**CS (Citrate synthase) in Oryctolagus cuniculus**

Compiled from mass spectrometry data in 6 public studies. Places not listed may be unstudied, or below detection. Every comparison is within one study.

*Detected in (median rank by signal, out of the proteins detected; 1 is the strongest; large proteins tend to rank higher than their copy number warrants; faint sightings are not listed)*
• heart left ventricle  no. 78 of 4300 (1 study)
• liver (Oryctolagus cuniculus with Rabbit haemorrhagic disease virus)  no. 530 of 1200 (1 study)
• liver  no. 480 of 800 (3 studies, 430 to 500)

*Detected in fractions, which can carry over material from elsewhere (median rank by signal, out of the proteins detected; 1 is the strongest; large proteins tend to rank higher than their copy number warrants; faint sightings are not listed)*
• sperm, membranes  no. 56 of 680 (1 study)
• brain, extracellular vesicles  no. 340 of 1600 (1 study)